Title: YOP1 (Protein YOP1), Saccharomyces cerevisiae [Q12402]

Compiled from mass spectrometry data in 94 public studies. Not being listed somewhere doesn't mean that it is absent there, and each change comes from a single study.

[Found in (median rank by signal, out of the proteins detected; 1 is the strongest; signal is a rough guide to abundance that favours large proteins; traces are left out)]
  cultured cells  no. 550 of 3100 (76 studies, middle half 400 to 840)
  meiotic cells  no. 800 of 2600 (1 study)

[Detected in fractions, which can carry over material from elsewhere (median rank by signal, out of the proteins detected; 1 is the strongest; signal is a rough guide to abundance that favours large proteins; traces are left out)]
  cultured cells, ER membranes, Rtn1 immunoisolation  no. 25 of 1600 (1 study)
  cultured cells, ER membranes, Elo3 immunoisolation  no. 45 of 2100 (1 study)
  cultured cells, vacuolar membrane  no. 92 of 2600 (1 study)
  cultured cells, 6,000 g pellet  no. 200 of 4000 (1 study)
  cultured cells, 3,000 g pellet  no. 200 of 3900 (1 study)
  cultured cells, 1,000 g pellet  no. 200 of 3900 (1 study)
  cultured cells, 12,000 g pellet  no. 210 of 3600 (1 study)
  cultured cells, mitochondria  no. 200 of 2800 (4 studies, 110 to 290)
  cultured cells, vacuoles  no. 210 of 2000 (2 studies, 130 to 300)
  cultured cells, nucleus  no. 340 of 3300 (1 study)
  cultured cells, 24,000 g pellet  no. 400 of 3400 (1 study)
  cultured cells, carbonate-washed membranes  no. 380 of 2900 (1 study)
  cultured cells, insoluble fraction  no. 420 of 3000 (2 studies, 330 to 500)
  cultured cells, soluble fraction  no. 340 of 1800 (1 study)
  cultured cells, crude membranes  no. 1000 of 3500 (1 study)

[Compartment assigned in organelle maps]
  endoplasmic reticulum  yeast cells

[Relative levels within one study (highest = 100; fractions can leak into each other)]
  fractions of cultured cells: ER membranes, Rtn1 immunoisolation 100, carbonate-washed membranes 9, crude membranes 4, whole 1
  fractions of cultured cells: 3,000 g pellet 100, 1,000 g pellet 84, 6,000 g pellet 70, 12,000 g pellet 51, down to cytosol 1

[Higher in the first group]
  tunicamycin (4 h) vs untreated [wild-type Saccharomyces cerevisiae cells grown in SCD medium]: 1.6× (n=4)
  37 °C for 60 min vs 25 °C, wild type [Saccharomyces cerevisiae cells]: 1.6× (n=3)
  42 °C for 60 min vs 25 °C, wild type [Saccharomyces cerevisiae cells]: 2.6× (n=3)
  10 mM 3-AT (15 min) vs untreated, monosome fraction [sucrose gradient fractions of formaldehyde-crosslinked cytoplasmic extracts from Saccharomyces cerevisiae BY4741 cells]: 2.3× (n=4)
  41°C for 4 h vs 25°C, in wild-type [Saccharomyces cerevisiae BY4741 cells grown in YPD]: 1.7× (n=3)
  2 h glycerol at 37°C vs glucose, wild type [Saccharomyces cerevisiae BY4741 cells]: 1.7× (n=4)

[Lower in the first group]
  Hsf1 depletion with Msn2/Msn4 deletion vs control strain, at 37 °C for 30 min [Saccharomyces cerevisiae anchor-away strain cells]: 2.3× (n=3)
  Hsf1 depletion with Msn2/Msn4 deletion vs control strain, at 42 °C for 30 min [Saccharomyces cerevisiae anchor-away strain cells]: 1.5× (n=3)
  desiccated and rehydrated soluble fraction vs total lysate [clarified lysate of Saccharomyces cerevisiae BY4742 cells from log-phase culture]: 1.8× (n=3)

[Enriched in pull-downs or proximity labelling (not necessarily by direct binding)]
  ALFA-tagged Lcb1 pull-down vs untagged control pull-down [anti-ALFA pull-downs from Saccharomyces cerevisiae cells]: 2.8× (n=3)
  ALFA-tagged Lcb1 lacking transmembrane helix 1 pull-down vs untagged control pull-down [anti-ALFA pull-downs from Saccharomyces cerevisiae cells]: 5.1× (n=3)
  Utp18-GFP pull-down vs GFP alone, both with empty vector [GFP-Trap pull-downs from baker's yeast cells]: quantified only in Utp18 ev (n=4)

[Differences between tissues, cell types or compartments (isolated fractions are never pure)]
  pellet vs supernatant fraction, unstressed [high-speed sedimentation fractions of cross-linked lysate of Saccharomyces cerevisiae cells expressing Myc-tagged Tpk3]: 1.8× lower (n=3)
  Elo3-isolated ER membranes vs whole cell lysate [Saccharomyces cerevisiae cells expressing Elo3 bait grown in SCD complete medium]: 22× higher (n=3)
  Rtn1-isolated ER membranes vs whole cell lysate [Saccharomyces cerevisiae cells expressing Rtn1 bait grown in SCD complete medium]: 25× higher (n=3)

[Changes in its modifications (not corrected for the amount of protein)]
  S7 phosphorylation (Q12402): nitrogen starvation vs exponential growth, wild type [Saccharomyces cerevisiae wild-type cells grown in synthetic dextrose complete medium]: 1.7× lower (n=6)
  T175 and/or S178 phosphorylation (Q12402): nitrogen starvation vs exponential growth, wild type [Saccharomyces cerevisiae wild-type cells grown in synthetic dextrose complete medium]: 1.5× lower (n=6)